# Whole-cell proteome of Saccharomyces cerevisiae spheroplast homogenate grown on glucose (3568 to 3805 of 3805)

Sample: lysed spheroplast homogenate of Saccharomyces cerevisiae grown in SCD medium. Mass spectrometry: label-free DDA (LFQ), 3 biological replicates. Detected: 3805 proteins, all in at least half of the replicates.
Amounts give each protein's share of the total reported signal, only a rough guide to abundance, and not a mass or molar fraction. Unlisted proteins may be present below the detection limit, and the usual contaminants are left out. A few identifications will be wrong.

PRP39 (Pre-mRNA-processing factor 39): 6.9 ppm; TAZ1 (Tafazzin): 6.9 ppm; IWR1 (RNA polymerase II nuclear localization protein IWR1): 6.8 ppm; SDH6 (Succinate dehydrogenase assembly factor 1, mitochondrial): 6.8 ppm; PSF1 (DNA replication complex GINS protein PSF1): 6.8 ppm; CHS6 (Chitin biosynthesis protein CHS6): 6.8 ppm; YNL011C (Uncharacterized protein YNL011C): 6.8 ppm; CTM1 (Cytochrome c lysine N-methyltransferase 1): 6.8 ppm; DYN1 (Dynein heavy chain, cytoplasmic): 6.7 ppm, found in 2 of 3; ARE1 (Sterol O-acyltransferase 1): 6.7 ppm; MSM1 (Methionine--tRNA ligase, mitochondrial): 6.7 ppm, found in 2 of 3.
RTK1 (Probable serine/threonine-protein kinase RTK1): 6.7 ppm, found in 2 of 3; AEP1 (ATPase expression protein 1, mitochondrial): 6.7 ppm, found in 2 of 3; FEN2 (Pantothenate transporter FEN2): 6.6 ppm, found in 2 of 3; OKP1 (Inner kinetochore subunit OKP1): 6.6 ppm; KHA1 (K(+)/H(+) antiporter 1): 6.6 ppm; MSR1 (Arginine--tRNA ligase, mitochondrial): 6.6 ppm; AMN1 (Antagonist of mitotic exit network protein 1): 6.6 ppm; GAB1 (GPI transamidase component GAB1): 6.6 ppm; CUS1 (Cold sensitive U2 snRNA suppressor 1): 6.5 ppm; SMP3 (GPI mannosyltransferase 4): 6.5 ppm; SUV3 (ATP-dependent RNA helicase SUV3, mitochondrial): 6.5 ppm.
NVJ1 (Nucleus-vacuole junction protein 1): 6.5 ppm; YBR238C (RNA-binding protein RMD9-like, mitochondrial): 6.5 ppm; MSN1 (Protein MSN1): 6.5 ppm, found in 2 of 3; MSE1 (Glutamate--tRNA ligase, mitochondrial): 6.5 ppm; TPK1 (cAMP-dependent protein kinase type 1): 6.4 ppm; NHX1 (Endosomal/prevacuolar sodium/hydrogen exchanger): 6.4 ppm, found in 2 of 3; STB1 (Protein STB1): 6.4 ppm; MHF2 (Inner kinetochore subunit MHF2): 6.4 ppm, found in 2 of 3; ATC1 (Protein ATC1/LIC4): 6.4 ppm, found in 2 of 3; VPS3 (Vacuolar protein sorting-associated protein 3): 6.4 ppm; SFT1 (Protein transport protein SFT1): 6.4 ppm, found in 2 of 3.
DIG2 (Down-regulator of invasive growth 2): 6.4 ppm; FUN14 (Protein FUN14): 6.4 ppm, found in 2 of 3; PRP11 (Pre-mRNA-splicing factor PRP11): 6.3 ppm, found in 2 of 3; MET14 (Adenylyl-sulfate kinase): 6.3 ppm, found in 2 of 3; PSD2 (Phosphatidylserine decarboxylase proenzyme 2): 6.3 ppm; YNL095C (Uncharacterized transporter YNL095C): 6.3 ppm, found in 2 of 3; ECM4 (Glutathione S-transferase omega-like 2): 6.2 ppm; TCM62 (Mitochondrial chaperone TCM62): 6.2 ppm; SYF1 (Pre-mRNA-splicing factor SYF1): 6.2 ppm; TFC3 (Transcription factor tau 138 kDa subunit): 6.2 ppm; SGF11 (SAGA complex subunit SGF11): 6.2 ppm.
VHC1 (Vacuolar cation-chloride cotransporter 1): 6.2 ppm, found in 2 of 3; HMX1 (Heme-binding protein HMX1): 6.2 ppm, found in 2 of 3; SWD1 (COMPASS component SWD1): 6.2 ppm; SIP3 (Membrane-anchored lipid-binding protein SIP3): 6.2 ppm; HRT3 (F-box protein HRT3): 6.1 ppm, found in 2 of 3; YBL086C (Uncharacterized protein YBL086C): 6.1 ppm; MST28/MST27 (Multicopy suppressor of SEC21 protein 28): 6.1 ppm; CLB2 (G2/mitotic-specific cyclin-2): 6.1 ppm; YLR001C (FAS1 domain-containing protein YLR001C): 6.1 ppm, found in 2 of 3; SPC97 (Spindle pole body component SPC97): 6.1 ppm; DFG10 (Polyprenal reductase): 6.1 ppm.
LYS14 (Lysine biosynthesis regulatory protein LYS14): 6.1 ppm; GYP7 (GTPase-activating protein GYP7): 6.1 ppm; YPL108W (Uncharacterized protein YPL108W): 6.1 ppm; BRF1 (Transcription factor IIIB 70 kDa subunit): 6 ppm; FAR10 (Factor arrest protein 10): 6 ppm, found in 2 of 3; PPZ2 (Serine/threonine-protein phosphatase PP-Z2): 6 ppm; SKN1 (Beta-glucan synthesis-associated protein SKN1): 6 ppm; VPS8 (Vacuolar protein sorting-associated protein 8): 6 ppm; YDR444W (Putative lipase YDR444W): 6 ppm; YDR262W (FAS1 domain-containing protein YDR262W): 5.9 ppm; HSH49 (Protein HSH49): 5.9 ppm, found in 2 of 3.
NNR1 (NAD(P)H-hydrate epimerase): 5.9 ppm, found in 2 of 3; PHO3 (Constitutive acid phosphatase): 5.9 ppm; DSC3 (DSC E3 ubiquitin ligase complex subunit 3): 5.8 ppm; UBP7 (Ubiquitin carboxyl-terminal hydrolase 7): 5.8 ppm; VID30 (GID complex subunit 1): 5.8 ppm; ISY1 (Pre-mRNA-splicing factor ISY1): 5.8 ppm; PRM5 (Pheromone-regulated membrane protein 5): 5.7 ppm; TDA11 (Topoisomerase I damage affected protein 11): 5.7 ppm; HTD2 (Hydroxyacyl-thioester dehydratase type 2, mitochondrial): 5.7 ppm, found in 2 of 3; KRE28 (Outer kinetochore KNL1 complex subunit KRE28): 5.7 ppm, found in 2 of 3; NTG1 (Endonuclease III homolog 1): 5.7 ppm.
CWC22 (Pre-mRNA-splicing factor CWC22): 5.6 ppm; MET3 (Sulfate adenylyltransferase): 5.6 ppm; YER137C (Uncharacterized protein YEL137C): 5.6 ppm; GLG2 (Glycogenin-2): 5.6 ppm; MRPL31 (Large ribosomal subunit protein mL60): 5.6 ppm, found in 2 of 3; ESL2 (EST/SMG-like protein 2): 5.6 ppm; YBR225W (Uncharacterized protein YBR225W): 5.6 ppm; RGA2 (Rho-type GTPase-activating protein 2): 5.6 ppm; SLD5 (DNA replication complex GINS protein SLD5): 5.6 ppm; MSS2 (Protein MSS2, mitochondrial): 5.6 ppm; COA4 (Cytochrome oxidase assembly factor 4): 5.5 ppm, found in 2 of 3.
PUT4 (Proline-specific permease): 5.5 ppm; SNX41 (Sorting nexin-41): 5.5 ppm, found in 2 of 3; SEG2 (Eisosome protein SEG2): 5.5 ppm; MLH1 (DNA mismatch repair protein MLH1): 5.5 ppm; FUN26 (Nucleoside transporter FUN26): 5.4 ppm, found in 2 of 3; HIR1 (Protein HIR1): 5.4 ppm, found in 2 of 3; YGP1 (Protein YGP1): 5.3 ppm, found in 2 of 3; ANY1 (Scramblase ANY1): 5.3 ppm; FMP40 (Protein adenylyltransferase SelO, mitochondrial): 5.3 ppm; RRN9 (RNA polymerase I-specific transcription initiation factor RRN9): 5.3 ppm; MBP1 (Transcription factor MBP1): 5.3 ppm, found in 2 of 3.
YIL001W (Ankyrin repeat-containing protein YIL001W): 5.3 ppm, found in 2 of 3; EFM3 (Protein-lysine N-methyltransferase EFM3): 5.2 ppm, found in 2 of 3; JNM1 (Nuclear migration protein JNM1): 5.2 ppm, found in 2 of 3; YGR122W (Uncharacterized protein YGR122W): 5.2 ppm; AGC1 (Mitochondrial aspartate-glutamate transporter AGC1): 5.1 ppm, found in 2 of 3; ORC3 (Origin recognition complex subunit 3): 5.1 ppm, found in 2 of 3; SAS5 (Something about silencing protein 5): 5.1 ppm; MRE11 (Double-strand break repair protein MRE11): 5.1 ppm; LAM1 (Membrane-anchored lipid-binding protein LAM1): 5.1 ppm; VPS68 (Vacuolar protein sorting-associated protein 68): 5.1 ppm, found in 2 of 3; CYB2 (L-lactate dehydrogenase (cytochrome)): 5.1 ppm, found in 2 of 3.
SCD5 (Protein SCD5): 5 ppm, found in 2 of 3; YJL206C (Putative transcriptional regulatory protein YJL206C): 5 ppm, found in 2 of 3; YOR022C (Probable phospholipase YOR022C, mitochondrial): 5 ppm, found in 2 of 3; SCC4 (MAU2 chromatid cohesion factor homolog): 5 ppm; EMI1 (Early meiotic induction protein 1): 5 ppm, found in 2 of 3; DGA1 (Diacylglycerol O-acyltransferase 1): 5 ppm, found in 2 of 3; YML020W (Uncharacterized protein YML020W): 5 ppm, found in 2 of 3; MUK1 (Protein MUK1): 5 ppm, found in 2 of 3; NPR2 (Nitrogen permease regulator 2): 5 ppm; HOS2 (Probable histone deacetylase HOS2): 5 ppm, found in 2 of 3; VHR1 (Transcription factor VHR1): 4.9 ppm.
SCS22 (Vesicle-associated membrane protein-associated protein SCS22): 4.9 ppm, found in 2 of 3; ELG1 (Telomere length regulation protein ELG1): 4.9 ppm; ORC2 (Origin recognition complex subunit 2): 4.9 ppm, found in 2 of 3; FKH2 (Fork head protein homolog 2): 4.9 ppm, found in 2 of 3; HLR1 (Protein HLR1): 4.9 ppm, found in 2 of 3; DNF3 (Probable phospholipid-transporting ATPase DNF3): 4.9 ppm, found in 2 of 3; CUS2 (Cold sensitive U2 snRNA suppressor 2): 4.9 ppm, found in 2 of 3; SLM2 (Phosphatidylinositol 4,5-bisphosphate-binding protein SLM2): 4.9 ppm, found in 2 of 3; FAR11 (Factor arrest protein 11): 4.8 ppm, found in 2 of 3; ARA2 (D-arabinose 1-dehydrogenase): 4.8 ppm, found in 2 of 3; PHO4 (Phosphate system positive regulatory protein PHO4): 4.8 ppm.
SSK1 (Osmolarity two-component system protein SSK1): 4.8 ppm; PEX7 (Peroxisomal targeting signal 2 receptor): 4.8 ppm; ARG82 (Inositol polyphosphate multikinase): 4.8 ppm, found in 2 of 3; SNP1 (U1 small nuclear ribonucleoprotein 70 kDa homolog): 4.8 ppm, found in 2 of 3; RAV2 (Regulator of V-ATPase in vacuolar membrane protein 2): 4.7 ppm, found in 2 of 3; MTW1 (Kinetochore-associated protein MTW1): 4.7 ppm; RLM1 (Transcription factor RLM1): 4.7 ppm; SPO12 (Sporulation-specific protein 12): 4.7 ppm, found in 2 of 3; LIN1 (Protein LIN1): 4.6 ppm, found in 2 of 3; CCC2 (Copper-transporting ATPase): 4.6 ppm, found in 2 of 3; PRP4 (U4/U6 small nuclear ribonucleoprotein PRP4): 4.6 ppm, found in 2 of 3.
CPR4 (Peptidyl-prolyl cis-trans isomerase CPR4): 4.5 ppm; ATX2 (Metal homeostasis factor ATX2): 4.4 ppm, found in 2 of 3; FCY21 (Purine-cytosine permease FCY21): 4.4 ppm, found in 2 of 3; ECM30 (Protein ECM30): 4.4 ppm; NPR3 (Nitrogen permease regulator 3): 4.4 ppm; VAM7 (Vacuolar morphogenesis protein 7): 4.4 ppm, found in 2 of 3; MNT2 (Alpha-1,3-mannosyltransferase MNT2): 4.4 ppm; SPP41 (Protein SPP41): 4.4 ppm; YLR352W (F-box protein YLR352W): 4.3 ppm, found in 2 of 3; RME1 (Zinc finger protein RME1): 4.3 ppm, found in 2 of 3; RTS2 (Zinc finger protein RTS2): 4.2 ppm.
KIC1 (Serine/threonine-protein kinase KIC1): 4.2 ppm, found in 2 of 3; YHR078W (Uncharacterized protein YHR078W): 4.2 ppm, found in 2 of 3; LUC7 (Protein LUC7): 4.1 ppm, found in 2 of 3; IFH1 (Protein IFH1): 4.1 ppm; VPS25 (Vacuolar protein-sorting-associated protein 25): 4.1 ppm, found in 2 of 3; CFD1 (Cytosolic Fe-S cluster assembly factor CFD1): 4.1 ppm; AIM39 (Altered inheritance of mitochondria protein 39, mitochondrial): 4.1 ppm, found in 2 of 3; NUP42 (Nucleoporin NUP42): 4.1 ppm; GEP5 (Genetic interactor of prohibitin 5, mitochondrial): 4.1 ppm, found in 2 of 3; CDC40 (Pre-mRNA-processing factor 17): 4 ppm, found in 2 of 3; NIT2 (Deaminated glutathione amidase): 4 ppm.
HAP1 (Heme-responsive zinc finger transcription factor HAP1): 4 ppm; SYF2 (Pre-mRNA-splicing factor SYF2): 4 ppm, found in 2 of 3; CRD1 (Cardiolipin synthase (CMP-forming)): 4 ppm, found in 2 of 3; SFL1 (Flocculation suppression protein): 4 ppm, found in 2 of 3; LEU3 (Regulatory protein LEU3): 4 ppm, found in 2 of 3; EAF6 (Chromatin modification-related protein EAF6): 3.9 ppm, found in 2 of 3; WAR1 (Weak acid resistance protein 1): 3.9 ppm, found in 2 of 3; UAF30 (Upstream activation factor subunit UAF30): 3.9 ppm; QDR3 (Quinidine resistance protein 3): 3.9 ppm; SNU56 (56 kDa U1 small nuclear ribonucleoprotein component): 3.9 ppm, found in 2 of 3; MKK1 (MAP kinase kinase MKK1/SSP32): 3.9 ppm, found in 2 of 3.
MPC1 (Mitochondrial pyruvate carrier 1): 3.9 ppm, found in 2 of 3; YDR115W (Large ribosomal subunit protein bL34m): 3.9 ppm, found in 2 of 3; CWC27 (Peptidyl-prolyl isomerase CWC27): 3.9 ppm, found in 2 of 3; ADR1 (Regulatory protein ADR1): 3.8 ppm, found in 2 of 3; MAG1 (DNA-3-methyladenine glycosylase): 3.8 ppm; SAK1 (SNF1-activating kinase 1): 3.8 ppm, found in 2 of 3; GTF1 (Glutamyl-tRNA(Gln) amidotransferase subunit F, mitochondrial): 3.8 ppm, found in 2 of 3; TVP38 (Golgi apparatus membrane protein TVP38): 3.7 ppm, found in 2 of 3; VPS72 (Vacuolar protein sorting-associated protein 72): 3.7 ppm, found in 2 of 3; HEM25 (Mitochondrial glycine transporter): 3.7 ppm; KIP2 (Kinesin-like protein KIP2): 3.7 ppm.
LAS1 (Protein LAS1): 3.6 ppm, found in 2 of 3; SPT14 (Phosphatidylinositol N-acetylglucosaminyltransferase GPI3 subunit): 3.6 ppm, found in 2 of 3; DIA1 (Protein DIA1): 3.5 ppm, found in 2 of 3; YDR109C (D-ribulokinase YDR109C): 3.5 ppm; YUR1 (Probable mannosyltransferase YUR1): 3.5 ppm, found in 2 of 3; PRP16 (Pre-mRNA-splicing factor ATP-dependent RNA helicase PRP16): 3.5 ppm; PET8 (Putative mitochondrial carrier protein PET8): 3.5 ppm, found in 2 of 3; YMD8 (Putative nucleotide-sugar transporter YMD8): 3.5 ppm, found in 2 of 3; BNR1 (BNI1-related protein 1): 3.5 ppm, found in 2 of 3; SLO1 (SCOCO-like protein 1): 3.4 ppm, found in 2 of 3; BIT61 (Target of rapamycin complex 2 subunit BIT61): 3.4 ppm.
UBX3 (UBX domain-containing protein 3): 3.4 ppm, found in 2 of 3; RIB7 (2,5-diamino-6-ribosylamino-4(3H)-pyrimidinone 5'-phosphate reductase): 3.4 ppm, found in 2 of 3; SET1 (Histone-lysine N-methyltransferase, H3 lysine-4 specific): 3.4 ppm, found in 2 of 3; YHR202W (Uncharacterized protein YHR202W): 3.3 ppm; OGG1 (N-glycosylase/DNA lyase): 3.3 ppm; CRM2 (Homeostatic regulator of DAG): 3.3 ppm, found in 2 of 3; YLL054C (Uncharacterized transcriptional regulatory protein YLL054C): 3.2 ppm; CTF13 (Centromere DNA-binding protein complex CBF3 subunit C): 3.2 ppm, found in 2 of 3; PFA4 (Palmitoyltransferase PFA4): 3.2 ppm, found in 2 of 3; FMT1 (Methionyl-tRNA formyltransferase, mitochondrial): 3.2 ppm, found in 2 of 3; MCM10 (Minichromosome maintenance protein 10): 3.2 ppm, found in 2 of 3.
TUS1 (Rho1 guanine nucleotide exchange factor TUS1): 3.2 ppm, found in 2 of 3; OCA6 (Putative tyrosine-protein phosphatase OCA6): 3.1 ppm, found in 2 of 3; ENV11 (Late endosome and vacuole interface protein 11): 3.1 ppm; LAM5 (Membrane-anchored lipid-binding protein LAM5): 3.1 ppm, found in 2 of 3; ROD1 (Protein ROD1): 3.1 ppm, found in 2 of 3; YLR326W (Uncharacterized membrane protein YLR326W): 3.1 ppm, found in 2 of 3; BET5 (Trafficking protein particle complex subunit BET5): 3 ppm, found in 2 of 3; YPT35 (Endosomal/vacuolar adapter protein YPT35): 3 ppm, found in 2 of 3; MFB1 (Mitochondrial F-box protein MFB1): 2.9 ppm, found in 2 of 3; SWC7 (SWR1-complex protein 7): 2.9 ppm, found in 2 of 3; CDC23 (Anaphase-promoting complex subunit CDC23): 2.9 ppm, found in 2 of 3.
GUP1 (Membrane-bound O-acyltransferase GUP1): 2.9 ppm; BUD31 (Pre-mRNA-splicing factor BUD31): 2.8 ppm, found in 2 of 3; FYV10 (GID complex subunit 9): 2.8 ppm; RAD16 (DNA repair protein RAD16): 2.8 ppm, found in 2 of 3; PNS1 (Protein PNS1): 2.8 ppm, found in 2 of 3; TMN2 (Transmembrane 9 superfamily member 2): 2.7 ppm, found in 2 of 3; SAL1 (Truncated non-functional calcium-binding mitochondrial carrier SAL1-1): 2.6 ppm, found in 2 of 3; DSE4 (Glucan endo-1,3-beta-D-glucosidase 1): 2.6 ppm, found in 2 of 3; INM2 (Inositol monophosphatase 2): 2.6 ppm, found in 2 of 3; CSI2 (Chitin synthase 3 complex protein CSI2): 2.5 ppm, found in 2 of 3; DOA4 (Ubiquitin carboxyl-terminal hydrolase 4): 2.5 ppm, found in 2 of 3.
AZF1 (Transcription factor AZF1): 2.2 ppm, found in 2 of 3; ESA1 (Histone acetyltransferase ESA1): 2 ppm, found in 2 of 3; TRE2 (Putative zinc metalloprotease TRE2): 1.9 ppm, found in 2 of 3; MTM1 (Mitochondrial carrier protein MTM1): 1.7 ppm, found in 2 of 3; APC5 (Anaphase-promoting complex subunit 5): 1.5 ppm, found in 2 of 3; HSU1 (Homocysteine/cysteine synthase): 1.3 ppm, found in 2 of 3; PHD1 (Putative transcription factor PHD1): 1.2 ppm, found in 2 of 3.